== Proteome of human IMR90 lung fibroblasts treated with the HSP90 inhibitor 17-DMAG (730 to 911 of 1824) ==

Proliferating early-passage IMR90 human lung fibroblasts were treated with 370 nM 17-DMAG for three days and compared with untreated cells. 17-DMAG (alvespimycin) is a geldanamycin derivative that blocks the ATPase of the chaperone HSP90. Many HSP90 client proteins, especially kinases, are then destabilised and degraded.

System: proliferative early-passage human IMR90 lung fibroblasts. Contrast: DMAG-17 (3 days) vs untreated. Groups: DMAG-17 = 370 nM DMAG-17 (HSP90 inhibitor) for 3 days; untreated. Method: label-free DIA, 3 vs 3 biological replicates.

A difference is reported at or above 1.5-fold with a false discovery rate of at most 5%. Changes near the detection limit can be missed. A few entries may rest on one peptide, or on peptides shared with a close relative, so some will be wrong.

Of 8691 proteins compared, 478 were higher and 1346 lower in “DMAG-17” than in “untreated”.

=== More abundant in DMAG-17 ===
Protein WWC2 (WWC2) [Q6AWC2]: 1.7x, 3/3 agree; Sialin (SLC17A5) [Q9NRA2]: 1.7x, 3/3 agree; Protein Wnt-5a (WNT5A) [P41221]: 1.7x, 3/3 agree; Cysteine and histidine-rich domain-containing protein 1 (CHORDC1) [Q9UHD1]: 1.7x, 3/3 agree; Tyrosine-protein phosphatase non-receptor type substrate 1 (SIRPA) [P78324]: 1.7x, 3/3 agree; Pleckstrin homology domain-containing family A member 2 (PLEKHA2) [Q9HB19]: 1.7x, 3/3 agree; Pro-cathepsin H (CTSH) [P09668]: 1.7x, 3/3 agree; Follistatin-related protein 1 (FSTL1) [Q12841]: 1.7x, 3/3 agree; von Willebrand factor A domain-containing protein 1 (VWA1) [Q6PCB0]: 1.7x, 3/3 agree; Ras-related GTP-binding protein A (RRAGA) [Q7L523]: 1.7x, 3/3 agree; Ribonucleoside-diphosphate reductase subunit M2 B (RRM2B) [Q7LG56]: 1.7x, 3/3 agree; [Pyruvate dehydrogenase (acetyl-transferring)] kinase isozyme 2, mitochondrial (PDK2) [Q15119]: 1.7x, 3/3 agree; p53 apoptosis effector related to PMP-22 (PERP) [Q96FX8]: 1.7x, 3/3 agree; TATA element modulatory factor (TMF1) [P82094]: 1.7x, 3/3 agree; Phosphoglucomutase-like protein 5 (PGM5) [Q15124]: 1.7x, 3/3 agree; Protein SERAC1 (SERAC1) [Q96JX3]: 1.7x, 3/3 agree; CTTNBP2 N-terminal-like protein (CTTNBP2NL) [Q9P2B4]: 1.7x, 3/3 agree; Perilipin-2 (PLIN2) [Q99541]: 1.7x, 3/3 agree; Testis-specific Y-encoded-like protein 5 (TSPYL5) [Q86VY4]: 1.7x, 3/3 agree; Protein-L-isoaspartate O-methyltransferase domain-containing protein 1 (PCMTD1) [Q96MG8]: 1.7x, 3/3 agree; Serpin H1 (SERPINH1) [P50454]: 1.7x, 3/3 agree; Connector enhancer of kinase suppressor of ras 3 (CNKSR3) [Q6P9H4]: 1.7x, 3/3 agree; Tumor necrosis factor alpha-induced protein 2 (TNFAIP2) [Q03169]: 1.7x, 3/3 agree; Selenocysteine insertion sequence-binding protein 2-like (SECISBP2L) [Q93073]: 1.7x, 3/3 agree; Collagen alpha-1(IV) chain (COL4A1) [P02462]: 1.7x, 3/3 agree; Glutathione peroxidase 1 (GPX1) [P07203]: 1.7x, 3/3 agree; Synaptotagmin-1 (SYT1) [P21579]: 1.7x, 3/3 agree.
Stearoyl-CoA desaturase 5 (SCD5) [Q86SK9]: 1.7x, 3/3 agree; Homeobox protein Meis1 (MEIS1) [O00470]: 1.7x, 3/3 agree; Mitochondrial S-adenosylmethionine carrier protein (SLC25A26) [Q70HW3]: 1.7x, 3/3 agree; Translocating chain-associated membrane protein 1 (TRAM1) [Q15629]: 1.7x, 3/3 agree; Angiopoietin-related protein 2 (ANGPTL2) [Q9UKU9]: 1.7x, 3/3 agree; RNA-binding protein 39 (RBM39) [Q14498]: 1.7x, 3/3 agree; RING finger protein 141 (RNF141) [Q8WVD5]: 1.7x, 3/3 agree; Intraflagellar transport protein 20 homolog (IFT20) [Q8IY31]: 1.7x, 3/3 agree; DnaJ homolog subfamily B member 6 (DNAJB6) [O75190]: 1.7x, 3/3 agree; M-phase inducer phosphatase 2 (CDC25B) [P30305]: 1.7x, 3/3 agree; Membrane protein FAM174A (FAM174A) [Q8TBP5]: 1.7x, 3/3 agree; Receptor-type tyrosine-protein phosphatase kappa (PTPRK) [Q15262]: 1.7x, 3/3 agree; Zinc finger protein 445 (ZNF445) [P59923]: 1.7x, 3/3 agree; Phenazine biosynthesis-like domain-containing protein (PBLD) [P30039]: 1.7x, 3/3 agree; Eukaryotic translation initiation factor 2-alpha kinase 1 (EIF2AK1) [Q9BQI3]: 1.6x, 3/3 agree; Ectonucleoside triphosphate diphosphohydrolase 4 (ENTPD4) [Q9Y227]: 1.6x, 3/3 agree; Myocardin-related transcription factor A (MRTFA) [Q969V6]: 1.6x, 3/3 agree; Glia-derived nexin (SERPINE2) [P07093]: 1.6x, 3/3 agree; Prosaposin (PSAP) [P07602]: 1.6x, 3/3 agree; Atypical kinase COQ8A, mitochondrial (COQ8A) [Q8NI60]: 1.6x, 3/3 agree; RNA-binding protein Musashi homolog 2 (MSI2) [Q96DH6]: 1.6x, 3/3 agree; Arginine/serine-rich coiled-coil protein 2 (RSRC2) [Q7L4I2]: 1.6x, 3/3 agree; Cyclic GMP-AMP phosphodiesterase SMPDL3A (SMPDL3A) [Q92484]: 1.6x, 3/3 agree; Metal transporter CNNM2 (CNNM2) [Q9H8M5]: 1.6x, 3/3 agree; Protein FAM8A1 (FAM8A1) [Q9UBU6]: 1.6x, 3/3 agree; E3 ubiquitin-protein ligase Midline-1 (MID1) [O15344]: 1.6x, 3/3 agree; Complement C1s subcomponent (C1S) [P09871]: 1.6x, 3/3 agree.
Adipocyte enhancer-binding protein 1 (AEBP1) [Q8IUX7]: 1.6x, 3/3 agree; Protein MGARP (MGARP) [Q8TDB4]: 1.6x, 3/3 agree; Kit ligand (KITLG) [P21583]: 1.6x, 3/3 agree; Cytochrome c oxidase assembly protein COX14 (COX14) [Q96I36]: 1.6x, 3/3 agree; Prostaglandin G/H synthase 1 (PTGS1) [P23219]: 1.6x, 3/3 agree; Peptidyl-prolyl cis-trans isomerase FKBP7 (FKBP7) [Q9Y680]: 1.6x, 3/3 agree; SH2 domain-containing protein 4A (SH2D4A) [Q9H788]: 1.6x, 3/3 agree; Calcium-binding protein 39-like (CAB39L) [Q9H9S4]: 1.6x, 3/3 agree; Lysosomal membrane ascorbate-dependent ferrireductase CYB561A3 (CYB561A3) [Q8NBI2]: 1.6x, 3/3 agree; Transcription elongation factor A protein 3 (TCEA3) [O75764]: 1.6x, 3/3 agree; Phospholipid phosphatase 1 (PLPP1) [O14494]: 1.6x, 3/3 agree; Amyloid beta precursor protein binding family B member 2 (APBB2) [Q92870]: 1.6x, 3/3 agree; Sterol 26-hydroxylase, mitochondrial (CYP27A1) [Q02318]: 1.6x, 3/3 agree; Cysteine-rich PDZ-binding protein (CRIPT) [Q9P021]: 1.6x, 3/3 agree; Phosphatidate phosphatase LPIN1 (LPIN1) [Q14693]: 1.6x, 3/3 agree; Uncharacterized protein C1orf198 (C1orf198) [Q9H425]: 1.6x, 3/3 agree; ADP-ribosylation factor 1 (ARF1) [P84077]: 1.6x, 3/3 agree; Tubulin alpha-4A chain (TUBA4A) [P68366]: 1.6x, 3/3 agree; Small integral membrane protein 7 (SMIM7) [Q9BQ49]: 1.6x, 3/3 agree; Riboflavin kinase (RFK) [Q969G6]: 1.6x, 3/3 agree; tRNA (cytosine(34)-C(5))-methyltransferase, mitochondrial (NSUN3) [Q9H649]: 1.6x, 3/3 agree; Synaptogyrin-2 (SYNGR2) [O43760]: 1.6x, 3/3 agree; Protein LBH (LBH) [Q53QV2]: 1.6x, 3/3 agree; Motile sperm domain-containing protein 1 (MOSPD1) [Q9UJG1]: 1.6x, 3/3 agree; RING finger protein 150 (RNF150) [Q9ULK6]: 1.6x, 3/3 agree; Zinc finger X-chromosomal protein (ZFX) [P17010]: 1.6x, 3/3 agree; Calponin-1 (CNN1) [P51911]: 1.6x, 3/3 agree.
Decorin (DCN) [P07585]: 1.6x, 3/3 agree; Ribitol-5-phosphate xylosyltransferase 1 (RXYLT1) [Q9Y2B1]: 1.6x, 3/3 agree; Phospholipid transfer protein (PLTP) [P55058]: 1.6x, 3/3 agree; 2-amino-3-ketobutyrate coenzyme A ligase, mitochondrial (GCAT) [O75600]: 1.6x, 3/3 agree; Glycogenin-2 (GYG2) [O15488]: 1.6x, 3/3 agree; Disintegrin and metalloproteinase domain-containing protein 10 (ADAM10) [O14672]: 1.6x, 3/3 agree; Protein Hikeshi (HIKESHI) [Q53FT3]: 1.6x, 3/3 agree; MICOS complex subunit MIC25 (CHCHD6) [Q9BRQ6]: 1.6x, 3/3 agree; Multivesicular body subunit 12B (MVB12B) [Q9H7P6]: 1.6x, 3/3 agree; WW domain-containing transcription regulator protein 1 (WWTR1) [Q9GZV5]: 1.6x, 3/3 agree.

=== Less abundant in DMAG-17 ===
Semaphorin-7A (SEMA7A) [O75326]: 2.4x, 3/3 agree; Cyclin-dependent kinase 5 (CDK5) [Q00535]: 2.4x, 3/3 agree; Lysine-specific demethylase 5C (KDM5C) [P41229]: 2.4x, 3/3 agree; Kelch domain-containing protein 2 (KLHDC2) [Q9Y2U9]: 2.4x, 3/3 agree; Probable ATP-dependent RNA helicase DDX60 (DDX60) [Q8IY21]: 2.4x, 2/2 agree; Neurobeachin-like protein 1 (NBEAL1) [Q6ZS30]: 2.4x, 3/3 agree; Tuberin (TSC2) [P49815]: 2.4x, 3/3 agree; Epidermal growth factor receptor (EGFR) [P00533]: 2.4x, 3/3 agree; Sortilin (SORT1) [Q99523]: 2.4x, 3/3 agree; Diacylglycerol kinase iota (DGKI) [O75912]: 2.3x, 3/3 agree; Telomere-associated protein RIF1 (RIF1) [Q5UIP0]: 2.3x, 3/3 agree; TELO2-interacting protein 1 homolog (TTI1) [O43156]: 2.3x, 3/3 agree; Follistatin (FST) [P19883]: 2.3x, 3/3 agree; Volume-regulated anion channel subunit LRRC8D (LRRC8D) [Q7L1W4]: 2.3x, 3/3 agree; Dihydrofolate reductase (DHFR) [P00374]: 2.3x, 3/3 agree.
Mothers against decapentaplegic homolog 6 (SMAD6) [O43541]: 2.3x, 2/2 agree; SWI/SNF-related matrix-associated actin-dependent regulator of chromatin subfamily A-like protein 1 (SMARCAL1) [Q9NZC9]: 2.3x, 3/3 agree; WD repeat-containing protein 7 (WDR7) [Q9Y4E6]: 2.3x, 3/3 agree; Zinc finger and BTB domain-containing protein 45 (ZBTB45) [Q96K62]: 2.3x, 2/2 agree; Serine/threonine-protein kinase TAO1 (TAOK1) [Q7L7X3]: 2.3x, 3/3 agree; Ephrin type-B receptor 1 (EPHB1) [P54762]: 2.3x, 2/2 agree; Ceramide kinase (CERK) [Q8TCT0]: 2.3x, 3/3 agree; Bromodomain adjacent to zinc finger domain protein 1A (BAZ1A) [Q9NRL2]: 2.3x, 3/3 agree; Lysosomal-trafficking regulator (LYST) [Q99698]: 2.3x, 3/3 agree; Pleckstrin homology domain-containing family G member 5 (PLEKHG5) [O94827]: 2.3x, 3/3 agree; TraB domain-containing protein (TRABD) [Q9H4I3]: 2.3x, 3/3 agree; Transmembrane protein 132A (TMEM132A) [Q24JP5]: 2.3x, 3/3 agree; Probable ATP-dependent RNA helicase DHX34 (DHX34) [Q14147]: 2.3x, 3/3 agree; ADP-ribosylation factor-like protein 4C (ARL4C) [P56559]: 2.3x, 3/3 agree; Centrosomal protein of 97 kDa (CEP97) [Q8IW35]: 2.3x, 3/3 agree.
Peroxisomal leader peptide-processing protease (TYSND1) [Q2T9J0]: 2.3x, 3/3 agree; DDB1- and CUL4-associated factor 13 (DCAF13) [Q9NV06]: 2.3x, 3/3 agree; DNA primase large subunit (PRIM2) [P49643]: 2.3x, 3/3 agree; SEC14-like protein 1 (SEC14L1) [Q92503]: 2.3x, 3/3 agree; Low-density lipoprotein receptor-related protein 11 (LRP11) [Q86VZ4]: 2.3x, 3/3 agree; E3 ubiquitin-protein ligase HERC2 (HERC2) [O95714]: 2.3x, 3/3 agree; tRNA (cytosine(72)-C(5))-methyltransferase NSUN6 (NSUN6) [Q8TEA1]: 2.3x, 3/3 agree; AP-5 complex subunit mu-1 (AP5M1) [Q9H0R1]: 2.3x, 3/3 agree; Nucleoporin Nup37 (NUP37) [Q8NFH4]: 2.3x, 3/3 agree; Serine/threonine-protein kinase D3 (PRKD3) [O94806]: 2.3x, 2/2 agree; Centromere-associated protein E (CENPE) [Q02224]: 2.3x, 3/3 agree; Adenylyltransferase and sulfurtransferase MOCS3 (MOCS3) [O95396]: 2.3x, 3/3 agree; Intraflagellar transport protein 172 homolog (IFT172) [Q9UG01]: 2.3x, 3/3 agree; DNA primase small subunit (PRIM1) [P49642]: 2.3x, 3/3 agree; Rho-associated protein kinase 1 (ROCK1) [Q13464]: 2.3x, 3/3 agree.
WD repeat and FYVE domain-containing protein 2 (WDFY2) [Q96P53]: 2.3x, 3/3 agree; Krueppel-like factor 16 (KLF16) [Q9BXK1]: 2.3x, 3/3 agree; Anaphase-promoting complex subunit 5 (ANAPC5) [Q9UJX4]: 2.3x, 3/3 agree; General transcription factor 3C polypeptide 5 (GTF3C5) [Q9Y5Q8]: 2.3x, 3/3 agree; Cyclin-dependent kinase 11B (CDK11B) [P21127]: 2.3x, 3/3 agree; E3 ubiquitin-protein ligase SH3RF1 (SH3RF1) [Q7Z6J0]: 2.3x, 3/3 agree; Ectopic P granules protein 5 homolog (EPG5) [Q9HCE0]: 2.3x, 3/3 agree; tRNA (guanosine(18)-2'-O)-methyltransferase TARBP1 (TARBP1) [Q13395]: 2.3x, 3/3 agree; Transient receptor potential cation channel subfamily M member 7 (TRPM7) [Q96QT4]: 2.3x, 3/3 agree; Ribosomal oxygenase 2 (RIOX2) [Q8IUF8]: 2.3x, 3/3 agree; SCRIB: 2.3x, 3/3 agree; Transcription factor SOX-11 (SOX11) [P35716]: 2.3x, 3/3 agree; DNA polymerase alpha catalytic subunit (POLA1) [P09884]: 2.3x, 3/3 agree; Cap-specific mRNA (nucleoside-2'-O-)-methyltransferase 1 (CMTR1) [Q8N1G2]: 2.3x, 3/3 agree; RNA-binding protein PNO1 (PNO1) [Q9NRX1]: 2.3x, 3/3 agree.
Serine/threonine-protein kinase N1 (PKN1) [Q16512]: 2.3x, 3/3 agree; Hedgehog-interacting protein (HHIP) [Q96QV1]: 2.3x, 3/3 agree; Serine/threonine-protein kinase LATS1 (LATS1) [O95835]: 2.3x, 3/3 agree; DmX-like protein 1 (DMXL1) [Q9Y485]: 2.3x, 3/3 agree; Nuclear factor interleukin-3-regulated protein (NFIL3) [Q16649]: 2.3x, 3/3 agree; SH3KBP1-binding protein 1 (SHKBP1) [Q8TBC3]: 2.3x, 3/3 agree; Volume-regulated anion channel subunit LRRC8A (LRRC8A) [Q8IWT6]: 2.3x, 3/3 agree; Pleckstrin homology domain-containing family J member 1 (PLEKHJ1) [Q9NW61]: 2.3x, 3/3 agree; N(6)-adenosine-methyltransferase catalytic subunit METTL3 (METTL3) [Q86U44]: 2.3x, 3/3 agree; Integrator complex assembly factor BRAT1 (BRAT1) [Q6PJG6]: 2.3x, 3/3 agree; 3-phosphoinositide-dependent protein kinase 1 (PDPK1) [O15530]: 2.3x, 3/3 agree; Protein HIRA (HIRA) [P54198]: 2.3x, 3/3 agree; Peroxisomal ATPase PEX6 (PEX6) [Q13608]: 2.2x, 3/3 agree; Cap-specific mRNA (nucleoside-2'-O-)-methyltransferase 2 (CMTR2) [Q8IYT2]: 2.2x, 3/3 agree; Semaphorin-3A (SEMA3A) [Q14563]: 2.2x, 3/3 agree.
Receptor-interacting serine/threonine-protein kinase 2 (RIPK2) [O43353]: 2.2x, 3/3 agree; Runt-related transcription factor 2 (RUNX2) [Q13950]: 2.2x, 3/3 agree; 28S rRNA (cytosine-C(5))-methyltransferase (NSUN5) [Q96P11]: 2.2x, 3/3 agree; F-box/LRR-repeat protein 2 (FBXL2) [Q9UKC9]: 2.2x, 2/2 agree; NFX1-type zinc finger-containing protein 1 (ZNFX1) [Q9P2E3]: 2.2x, 3/3 agree; DNA-directed RNA polymerase III subunit RPC7 (POLR3G) [O15318]: 2.2x, 3/3 agree; Leucine-rich repeat and WD repeat-containing protein 1 (LRWD1) [Q9UFC0]: 2.2x, 3/3 agree; Tectonin beta-propeller repeat-containing protein 2 (TECPR2) [O15040]: 2.2x, 3/3 agree; Probable E3 ubiquitin-protein ligase HERC1 (HERC1) [Q15751]: 2.2x, 3/3 agree; Zinc finger MYM-type protein 1 (ZMYM1) [Q5SVZ6]: 2.2x, 3/3 agree; Protein Aster-A (GRAMD1A) [Q96CP6]: 2.2x, 3/3 agree; Tyrosine-protein kinase Lyn (LYN) [P07948]: 2.2x, 3/3 agree; Cytoplasmic dynein 2 light intermediate chain 1 (DYNC2LI1) [Q8TCX1]: 2.2x, 3/3 agree; MAP kinase-activating death domain protein (MADD) [Q8WXG6]: 2.2x, 3/3 agree; DNA mismatch repair protein Msh6 (MSH6) [P52701]: 2.2x, 3/3 agree.
Unconventional myosin-IXa (MYO9A) [B2RTY4]: 2.2x, 3/3 agree.